**Protein content of mouse IL-17-producing γδ T cells cultured with IL-7 [1-337 of 6083]**

CD27-negative γδ T cells, the innate IL-17-producing subset (γδT17), were taken from mouse lymph nodes and expanded in culture with IL-1β, IL-23 and γδ T-cell receptor stimulation. They were then sorted, rested in IL-7 and kept for a further day in IL-7 alone, a condition meant to mimic homeostasis. Whole cells were lysed and their proteins measured by label-free data-independent mass spectrometry.

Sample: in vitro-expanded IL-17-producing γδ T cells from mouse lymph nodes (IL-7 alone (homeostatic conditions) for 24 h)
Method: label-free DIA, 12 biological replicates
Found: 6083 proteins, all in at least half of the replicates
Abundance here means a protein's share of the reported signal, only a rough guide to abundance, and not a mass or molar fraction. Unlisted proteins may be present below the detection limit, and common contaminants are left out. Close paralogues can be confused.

Histone H4 (H4c1): 54000 ppm; Actin, cytoplasmic 1 (Actb): 33000 ppm; Histone H2B type 1-F/J/L (H2bc7/H2bc3/H2bc12/…): 19000 ppm; Histone H1.3 (H1-3): 16000 ppm; Alpha-enolase (Eno1): 13000 ppm; Vimentin (Vim): 10000 ppm; Glyceraldehyde-3-phosphate dehydrogenase (Gapdh): 9400 ppm; 4-trimethylaminobutyraldehyde dehydrogenase (Aldh9a1): 9100 ppm.
Histone H3.3C (H3-5/H3c1/H3c2/…): 8700 ppm; Tubulin alpha-1C chain (Tuba1c): 8300 ppm; Pyruvate kinase PKM (Pkm): 8200 ppm; Histone H2A type 1-K (H2ac15): 8100 ppm; Tubulin beta-5 chain (Tubb5): 8100 ppm; Profilin-1 (Pfn1): 7800 ppm; Peptidyl-prolyl cis-trans isomerase A (Ppia): 7800 ppm; Elongation factor 1-alpha 1 (Eef1a1): 7700 ppm.
Cofilin-1 (Cfl1): 6700 ppm; 14-3-3 protein epsilon (Ywhae): 6300 ppm; Ubiquitin-ribosomal protein eS31 fusion protein (Rps27a): 6300 ppm; Fructose-bisphosphate aldolase A (Aldoa): 5100 ppm; Tubulin beta-4B chain (Tubb4b): 4900 ppm; Histone H1.5 (H1-5): 4800 ppm; Heat shock protein HSP 90-beta (Hsp90ab1): 4600 ppm; Plastin-2 (Lcp1): 4500 ppm.
Galectin-1 (Lgals1): 4400 ppm; Phosphoglycerate kinase 1 (Pgk1): 4300 ppm; L-lactate dehydrogenase A chain (Ldha): 4300 ppm; Endoplasmin (Hsp90b1): 4300 ppm; Coronin-1A (Coro1a): 4000 ppm; Histone H1.4 (H1-4): 4000 ppm; Thy-1 membrane glycoprotein (Thy1): 3700 ppm; Triosephosphate isomerase (Tpi1): 3500 ppm.
Protein S100-A4 (S100a4): 3500 ppm; Endoplasmic reticulum chaperone BiP (Hspa5): 3200 ppm; Calreticulin (Calr): 3100 ppm; Tubulin alpha-4A chain (Tuba4a): 3100 ppm; Protein disulfide-isomerase A3 (Pdia3): 3000 ppm; Phosphoglycerate mutase 1 (Pgam1): 3000 ppm; Transgelin-2 (Tagln2): 2900 ppm; Heterogeneous nuclear ribonucleoprotein A3 (Hnrnpa3): 2600 ppm.
STE20-like serine/threonine-protein kinase (Slk): 2600 ppm; Annexin A2 (Anxa2): 2500 ppm; Granzyme B(G,H) (Gzmb): 2500 ppm; Macrophage migration inhibitory factor (Mif): 2500 ppm; Heterogeneous nuclear ribonucleoproteins A2/B1 (Hnrnpa2b1): 2400 ppm; Heat shock cognate 71 kDa protein (Hspa8): 2400 ppm; Rho GDP-dissociation inhibitor 1 (Arhgdia): 2300 ppm; ATP synthase F(1) complex catalytic subunit beta, mitochondrial (Atp5f1b): 2100 ppm.
Moesin (Msn): 2100 ppm; Annexin A6 (Anxa6): 2100 ppm; Actin-related protein 3 (Actr3): 2000 ppm; Interferon-induced helicase C domain-containing protein 1 (Ifih1): 2000 ppm; Heterogeneous nuclear ribonucleoprotein U (Hnrnpu): 1900 ppm; Coactosin-like protein (Cotl1): 1900 ppm; Tropomyosin alpha-3 chain (Tpm3): 1800 ppm; Macrophage-capping protein (Capg): 1800 ppm.
14-3-3 protein zeta/delta (Ywhaz): 1800 ppm; Lymphocyte-specific protein 1 (Lsp1): 1700 ppm; ADP/ATP translocase 2 (Slc25a5): 1700 ppm; Transketolase (Tkt): 1700 ppm; GTP-binding nuclear protein Ran (Ran): 1700 ppm; DnaJ homolog subfamily C member 10 (Dnajc10): 1600 ppm; Protein S100-A6 (S100a6): 1600 ppm; Nucleoside diphosphate kinase B (Nme2): 1600 ppm.
High mobility group protein B2 (Hmgb2): 1500 ppm; Chloride intracellular channel protein 1 (Clic1): 1500 ppm; Adenylyl cyclase-associated protein 1 (Cap1): 1500 ppm; ATP synthase F(1) complex subunit alpha, mitochondrial (Atp5f1a): 1500 ppm; Calmodulin-1 (Calm1/Calm2/Calm3): 1500 ppm; Rho GDP-dissociation inhibitor 2 (Arhgdib): 1500 ppm; Peroxiredoxin-1 (Prdx1): 1500 ppm; Small ribosomal subunit protein eS4 (Rps4x): 1500 ppm.
F-actin-capping protein subunit beta (Capzb): 1500 ppm; Ribonucleoside-diphosphate reductase large subunit (Rrm1): 1500 ppm; Peroxiredoxin-4 (Prdx4): 1400 ppm; Guanine nucleotide-binding protein G(i) subunit alpha-2 (Gnai2): 1400 ppm; Histone H2A.Z (H2az1/H2az2): 1400 ppm; Actin, aortic smooth muscle (Acta2/Actg2/Actc1): 1400 ppm; Bleomycin hydrolase (Blmh): 1400 ppm; Ras-related C3 botulinum toxin substrate 2 (Rac2): 1400 ppm.
Large ribosomal subunit protein uL4 (Rpl4): 1400 ppm; Eukaryotic initiation factor 4A-I (Eif4a1): 1400 ppm; Ribosomal RNA-processing protein 7 homolog A (Rrp7a): 1300 ppm; Glutathione S-transferase P 1 (Gstp1): 1300 ppm; Malate dehydrogenase, mitochondrial (Mdh2): 1300 ppm; Creatine kinase B-type (Ckb): 1300 ppm; Heterogeneous nuclear ribonucleoprotein K (Hnrnpk): 1300 ppm; Small ribosomal subunit protein uS11 (Rps14): 1300 ppm.
Large ribosomal subunit protein eL22 (Rpl22): 1200 ppm; Small ribosomal subunit protein uS2 (Rpsa): 1200 ppm; Myosin-9 (Myh9): 1200 ppm; Core histone macro-H2A.1 (Macroh2a1): 1200 ppm; Eukaryotic translation initiation factor 5A-1 (Eif5a): 1200 ppm; Poly(rC)-binding protein 1 (Pcbp1): 1200 ppm; Large ribosomal subunit protein uL10 (Rplp0): 1200 ppm; Citrate synthase, mitochondrial (Cs): 1200 ppm.
ATP synthase F(0) complex subunit g, mitochondrial (Atp5mg): 1200 ppm; Actin-related protein 2 (Actr2): 1100 ppm; Myosin regulatory light chain 12B (Myl12b): 1100 ppm; 60 kDa heat shock protein, mitochondrial (Hspd1): 1100 ppm; Non-selective voltage-gated ion channel VDAC1 (Vdac1): 1100 ppm; Elongation factor 2 (Eef2): 1100 ppm; Transcriptional repressor p66 alpha (Gatad2a): 1100 ppm; Monofunctional C1-tetrahydrofolate synthase, mitochondrial (Mthfd1l): 1100 ppm.
H-2 class I histocompatibility antigen, D-B alpha chain (H2-D1): 1100 ppm; Myosin light polypeptide 6 (Myl6): 1100 ppm; Malate dehydrogenase, cytoplasmic (Mdh1): 1100 ppm; Glucose-6-phosphate isomerase (Gpi): 1100 ppm; Calnexin (Canx): 1000 ppm; Stalled ribosome sensor GCN1 (Gcn1): 1000 ppm; WD repeat-containing protein 1 (Wdr1): 1000 ppm; Small ribosomal subunit protein uS3 (Rps3): 1000 ppm.
Cell division control protein 42 homolog (Cdc42): 1000 ppm; GTPase-activating protein and VPS9 domain-containing protein 1 (Gapvd1): 1000 ppm; Acidic leucine-rich nuclear phosphoprotein 32 family member B (Anp32b): 1000 ppm; Small ribosomal subunit protein eS8 (Rps8): 990 ppm; Large ribosomal subunit protein eL6 (Rpl6): 990 ppm; CYFIP-related Rac1 interactor B (Cyrib): 990 ppm; Cytochrome c oxidase subunit 4 isoform 1, mitochondrial (Cox4i1): 990 ppm; Large ribosomal subunit protein uL5 (Rpl11): 980 ppm.
DNA replication licensing factor MCM2 (Mcm2): 980 ppm; Small ribosomal subunit protein RACK1 (Rack1): 980 ppm; ATP-dependent 6-phosphofructokinase, platelet type (Pfkp): 970 ppm; Proteasome activator complex subunit 1 (Psme1): 950 ppm; F-actin-capping protein subunit alpha-1 (Capza1): 950 ppm; Actin-related protein 2/3 complex subunit 4 (Arpc4): 940 ppm; Nesprin-3 (Syne3): 940 ppm; Large ribosomal subunit protein eL8 (Rpl7a): 940 ppm.
High mobility group protein B1 (Hmgb1): 920 ppm; Cathepsin D (Ctsd): 920 ppm; Nucleolin (Ncl): 910 ppm; Small ribosomal subunit protein uS8 (Rps15a): 910 ppm; Protein disulfide-isomerase A6 (Pdia6): 910 ppm; Small ribosomal subunit protein eS1 (Rps3a): 910 ppm; Dedicator of cytokinesis protein 2 (Dock2): 910 ppm; Large ribosomal subunit protein eL30 (Rpl30): 900 ppm.
Acidic leucine-rich nuclear phosphoprotein 32 family member A (Anp32a): 900 ppm; Large ribosomal subunit protein uL15 (Rpl27a): 900 ppm; Probable ATP-dependent RNA helicase DDX5 (Ddx5): 900 ppm; Heat shock protein HSP 90-alpha (Hsp90aa1): 890 ppm; Acidic leucine-rich nuclear phosphoprotein 32 family member E (Anp32e): 890 ppm; Actin-related protein 2/3 complex subunit 5 (Arpc5): 880 ppm; Proliferating cell nuclear antigen (Pcna): 880 ppm; Large ribosomal subunit protein eL18 (Rpl18): 880 ppm.
Large ribosomal subunit protein uL11 (Rpl12): 880 ppm; Actin-related protein 2/3 complex subunit 1B (Arpc1b): 870 ppm; Stress-70 protein, mitochondrial (Hspa9): 870 ppm; Protein S100-A10 (S100a10): 860 ppm; Guanine nucleotide-binding protein G(I)/G(S)/G(T) subunit beta-2 (Gnb2): 860 ppm; Large ribosomal subunit protein uL30 (Rpl7): 860 ppm; Lamin-B1 (Lmnb1): 840 ppm; Small ribosomal subunit protein uS4 (Rps9): 840 ppm.
Large ribosomal subunit protein uL14 (Rpl23): 840 ppm; Large ribosomal subunit protein eL13 (Rpl13): 830 ppm; Protein S100-A11 (S100a11): 830 ppm; Small ribosomal subunit protein uS5 (Rps2): 830 ppm; Small ribosomal subunit protein uS15 (Rps13): 830 ppm; Large ribosomal subunit protein eL33 (Rpl35a): 820 ppm; Heterogeneous nuclear ribonucleoprotein H (Hnrnph1): 820 ppm; Serine hydroxymethyltransferase, mitochondrial (Shmt2): 810 ppm.
Dihydropyrimidinase-related protein 2 (Dpysl2): 810 ppm; Small ribosomal subunit protein uS13 (Rps18): 810 ppm; RNA-binding protein FUS (Fus): 810 ppm; ADP-ribosylation factor 1 (Arf1): 810 ppm; Transitional endoplasmic reticulum ATPase (Vcp): 800 ppm; RNA 2'-O-methyltransferase FBLL1 (Fbll1): 800 ppm; Large ribosomal subunit protein uL6 (Rpl9): 800 ppm; Nucleophosmin (Npm1): 800 ppm.
Large ribosomal subunit protein eL14 (Rpl14): 790 ppm; Heterogeneous nuclear ribonucleoprotein A1 (Hnrnpa1): 790 ppm; Hematopoietic lineage cell-specific protein (Hcls1): 780 ppm; Solute carrier family 25 member 3 (Slc25a3): 780 ppm; Large ribosomal subunit protein uL13 (Rpl13a): 760 ppm; Actin-related protein 2/3 complex subunit 2 (Arpc2): 760 ppm; Large ribosomal subunit protein uL22 (Rpl17): 760 ppm; Actin-related protein 2/3 complex subunit 3 (Arpc3): 750 ppm.
Ras-related protein Rap-1b (Rap1b): 750 ppm; Polypyrimidine tract-binding protein 1 (Ptbp1): 750 ppm; Galectin-3-binding protein (Lgals3bp): 750 ppm; Transforming protein RhoA (Rhoa): 750 ppm; Spliceosome RNA helicase Ddx39b (Ddx39b): 740 ppm; Long-chain specific acyl-CoA dehydrogenase, mitochondrial (Acadl): 740 ppm; T-complex protein 1 subunit theta (Cct8): 740 ppm; ATPase family gene 2 protein homolog A (Afg2a): 740 ppm.
Histone H1.1 (H1-1): 730 ppm; Kelch repeat and BTB domain-containing protein 11 (Kbtbd11): 720 ppm; 14-3-3 protein theta (Ywhaq): 720 ppm; Large ribosomal subunit protein eL20 (Rpl18a): 720 ppm; Small ribosomal subunit protein uS9 (Rps16): 720 ppm; Protein disulfide-isomerase (P4hb): 720 ppm; TBC1 domain family member 8B (Tbc1d8b): 720 ppm; Small ribosomal subunit protein eS25 (Rps25): 710 ppm.
Small ribosomal subunit protein eS7 (Rps7): 710 ppm; Large ribosomal subunit protein uL23 (Rpl23a): 710 ppm; Proteasome subunit alpha type-1 (Psma1): 710 ppm; Ubiquitin-like modifier-activating enzyme 1 (Uba1): 710 ppm; Vacuolar protein sorting-associated protein 51 homolog (Vps51): 710 ppm; Peptidyl-prolyl cis-trans isomerase B (Ppib): 710 ppm; Large ribosomal subunit protein uL24 (Rpl26): 710 ppm; Coatomer subunit alpha (Copa): 700 ppm.
Thioredoxin (Txn): 700 ppm; Small ribosomal subunit protein eS24 (Rps24): 700 ppm; Phosphatidylinositol 3,4,5-trisphosphate 5-phosphatase 1 (Inpp5d): 690 ppm; FERM domain-containing protein 8 (Frmd8): 690 ppm; Heterogeneous nuclear ribonucleoprotein F (Hnrnpf): 690 ppm; Rab GDP dissociation inhibitor beta (Gdi2): 690 ppm; Heterogeneous nuclear ribonucleoprotein M (Hnrnpm): 690 ppm; Poly(rC)-binding protein 2 (Pcbp2): 680 ppm.
Small ribosomal subunit protein eS19 (Rps19): 680 ppm; Cytochrome c oxidase subunit 2 (Mtco2): 670 ppm; Large ribosomal subunit protein uL16 (Rpl10): 670 ppm; Heterogeneous nuclear ribonucleoproteins C1/C2 (Hnrnpc): 670 ppm; Small ribosomal subunit protein eS26 (Rps26): 660 ppm; Glutamate dehydrogenase 1, mitochondrial (Glud1): 660 ppm; Large ribosomal subunit protein P2 (Rplp2): 660 ppm; Large ribosomal subunit protein eL36 (Rpl36): 660 ppm.
Small ribosomal subunit protein eS10 (Rps10): 660 ppm; N-acylneuraminate cytidylyltransferase (Cmas): 650 ppm; Nucleolar and spindle-associated protein 1 (Nusap1): 650 ppm; Non-POU domain-containing octamer-binding protein (Nono): 650 ppm; Cytochrome b5 (Cyb5a): 650 ppm; Small ribosomal subunit protein uS17 (Rps11): 650 ppm; Small ribosomal subunit protein eS28 (Rps28): 640 ppm; Annexin A5 (Anxa5): 640 ppm.
Large ribosomal subunit protein eL27 (Rpl27): 640 ppm; Cysteine desulfurase (Nfs1): 640 ppm; Tropomyosin alpha-1 chain (Tpm1): 640 ppm, found in 10 of 12; F-actin-capping protein subunit alpha-2 (Capza2): 640 ppm; Small ribosomal subunit protein uS10 (Rps20): 640 ppm; CD44 antigen (Cd44): 640 ppm; Hexokinase-1 (Hk1): 630 ppm; Mitochondrial import receptor subunit TOM34 (Tomm34): 630 ppm.
Heterogeneous nuclear ribonucleoprotein D0 (Hnrnpd): 630 ppm; ADP-ribosylation factor GTPase-activating protein 1 (Arfgap1): 630 ppm; Parkinson disease protein 7 homolog (Park7): 620 ppm; Serine/threonine-protein phosphatase PP1-alpha catalytic subunit (Ppp1ca): 620 ppm; Ubiquitin-conjugating enzyme E2 T (Ube2t): 620 ppm; Small ribosomal subunit protein eS6 (Rps6): 610 ppm; Large ribosomal subunit protein eL31 (Rpl31): 610 ppm; Ganglioside GM2 activator (Gm2a): 610 ppm.
Ras-related C3 botulinum toxin substrate 1 (Rac1): 610 ppm; AP-3 complex subunit delta-1 (Ap3d1): 610 ppm; Polyadenylate-binding protein 1 (Pabpc1): 600 ppm; Tubulin-specific chaperone D (Tbcd): 600 ppm; N-acetylgalactosamine kinase (Galk2): 600 ppm; Non-selective voltage-gated ion channel VDAC2 (Vdac2): 600 ppm; Centrosomal protein of 55 kDa (Cep55): 600 ppm; Fermitin family homolog 3 (Fermt3): 600 ppm.
Small ribosomal subunit protein eS12 (Rps12): 590 ppm; Serine/arginine-rich splicing factor 5 (Srsf5): 590 ppm; Small ribosomal subunit protein uS7 (Rps5): 590 ppm; Trifunctional enzyme subunit beta, mitochondrial (Hadhb): 590 ppm; Surfeit locus protein 4 (Surf4): 590 ppm; ATP synthase F(0) complex subunit f, mitochondrial (Atp5mf): 590 ppm; Large ribosomal subunit protein P1 (Rplp1): 590 ppm; Cytochrome c oxidase subunit 5A, mitochondrial (Cox5a): 590 ppm.
Large ribosomal subunit protein uL29 (Rpl35): 590 ppm; Heterogeneous nuclear ribonucleoprotein L (Hnrnpl): 590 ppm; Signal transducer and activator of transcription 1 (Stat1): 590 ppm; SH3 domain-binding glutamic acid-rich-like protein 3 (Sh3bgrl3): 580 ppm; Guanine nucleotide-binding protein G(I)/G(S)/G(O) subunit gamma-2 (Gng2): 580 ppm; Nucleoside diphosphate kinase A (Nme1): 580 ppm; Formin-like protein 1 (Fmnl1): 570 ppm; Ubiquitin-protein ligase E3C (Ube3c): 570 ppm.
Clathrin heavy chain 1 (Cltc): 570 ppm; Protein S100-A13 (S100a13): 570 ppm; Small ribosomal subunit protein eS17 (Rps17): 570 ppm; Bifunctional purine biosynthesis protein ATIC (Atic): 570 ppm; Aspartate aminotransferase, mitochondrial (Got2): 560 ppm; Translationally-controlled tumor protein (Tpt1): 560 ppm; SUMO-conjugating enzyme UBC9 (Ube2i): 560 ppm; C-1-tetrahydrofolate synthase, cytoplasmic (Mthfd1): 560 ppm.
Flotillin-2 (Flot2): 560 ppm; Large ribosomal subunit protein uL3 (Rpl3): 560 ppm; Histone H1.0 (H1-0): 560 ppm; 14-3-3 protein beta/alpha (Ywhab): 560 ppm; Peroxiredoxin-6 (Prdx6): 560 ppm; Prostaglandin E synthase 3 (Ptges3): 560 ppm; Stress-induced-phosphoprotein 1 (Stip1): 560 ppm; Serine/threonine-protein phosphatase 2A 65 kDa regulatory subunit A alpha isoform (Ppp2r1a): 550 ppm.
Large ribosomal subunit protein eL15 (Rpl15): 550 ppm; Transaldolase (Taldo1): 550 ppm; Filamin-A (Flna): 550 ppm; Peptidyl-prolyl cis-trans isomerase FKBP5 (Fkbp5): 540 ppm; Alpha-adducin (Add1): 540 ppm; Calpain small subunit 1 (Capns1): 540 ppm; Ras association domain-containing protein 2 (Rassf2): 540 ppm; Small nuclear ribonucleoprotein Sm D3 (Snrpd3): 540 ppm.
Large ribosomal subunit protein uL1 (Rpl10a): 540 ppm; Large ribosomal subunit protein eL24 (Rpl24): 530 ppm; T-cell surface glycoprotein CD3 gamma chain (Cd3g): 530 ppm; Heterochromatin protein 1-binding protein 3 (Hp1bp3): 530 ppm; Talin-1 (Tln1): 530 ppm; Guanine nucleotide-binding protein subunit alpha-13 (Gna13): 530 ppm; rRNA 2'-O-methyltransferase fibrillarin (Fbl): 520 ppm; Aldo-keto reductase family 1 member C13 (Akr1c13): 520 ppm.
Protein disulfide-isomerase A4 (Pdia4): 520 ppm; Large ribosomal subunit protein eL21 (Rpl21): 520 ppm; Protein mono-ADP-ribosyltransferase PARP14 (Parp14): 520 ppm; Protein SET (Set): 520 ppm; Large ribosomal subunit protein eL34 (Rpl34): 510 ppm; 14-3-3 protein gamma (Ywhag): 510 ppm; Protein transport protein Sec23B (Sec23b): 510 ppm; Osteoclast-stimulating factor 1 (Ostf1): 510 ppm.
Lymphocyte antigen 6A-2/6E-1 (Ly6a): 510 ppm; Ubiquitin-conjugating enzyme E2 variant 1 (Ube2v1): 510 ppm; Leukocyte elastase inhibitor A (Serpinb1a): 500 ppm; Extended synaptotagmin-1 (Esyt1): 500 ppm; Aldo-keto reductase family 1 member B1 (Akr1b1): 500 ppm; Serine/threonine-protein phosphatase 2B catalytic subunit beta isoform (Ppp3cb): 500 ppm; Peroxiredoxin-5, mitochondrial (Prdx5): 500 ppm; Receptor-type tyrosine-protein phosphatase C (Ptprc): 500 ppm.
Heterogeneous nuclear ribonucleoprotein Q (Syncrip): 490 ppm; E3 ubiquitin-protein ligase UBR4 (Ubr4): 490 ppm; 14-3-3 protein eta (Ywhah): 490 ppm; U6 snRNA-associated Sm-like protein LSm7 (Lsm7): 490 ppm; SERPINE1 mRNA-binding protein 1 (Serbp1): 490 ppm; Adenosine 5'-monophosphoramidase HINT1 (Hint1): 490 ppm; Tubulin alpha-1A chain (Tuba1a): 490 ppm; Transcription intermediary factor 1-beta (Trim28): 490 ppm.
Phosphatidylethanolamine-binding protein 1 (Pebp1): 480 ppm; Beta-2-microglobulin (B2m): 480 ppm; A-kinase anchor protein 13 (Akap13): 480 ppm; Ras GTPase-activating-like protein IQGAP1 (Iqgap1): 480 ppm; ATP synthase peripheral stalk subunit d, mitochondrial (Atp5pd): 480 ppm; Splicing factor, proline- and glutamine-rich (Sfpq): 480 ppm; RNA-binding protein 3 (Rbm3): 480 ppm; Tubulin beta-6 chain (Tubb6): 480 ppm.
Pre-mRNA-processing factor 6 (Prpf6): 470 ppm; Leukotriene A-4 hydrolase (Lta4h): 470 ppm; Protein C-ets-1 (Ets1): 470 ppm; Chromobox protein homolog 5 (Cbx5): 460 ppm; Small ribosomal subunit protein uS12 (Rps23): 460 ppm; Histone H2A type 2-B (H2ac21): 460 ppm; NADH-ubiquinone oxidoreductase 75 kDa subunit, mitochondrial (Ndufs1): 460 ppm; Lamina-associated polypeptide 2, isoforms alpha/zeta (Tmpo): 460 ppm.
Probable ATP-dependent RNA helicase DDX6 (Ddx6): 460 ppm.

Histones, actin, tubulins and glycolytic enzymes such as enolase, GAPDH and pyruvate kinase rank highest, as expected for proliferating lymphocytes. Leukocyte cytoskeletal proteins (coronin-1A, plastin-2) and the T-cell surface marker Thy-1 are also near the top, along with granzyme B. Values are each protein's share of the total protein signal, not absolute amounts. The 12 replicates are technical triplicates from four independent experiments.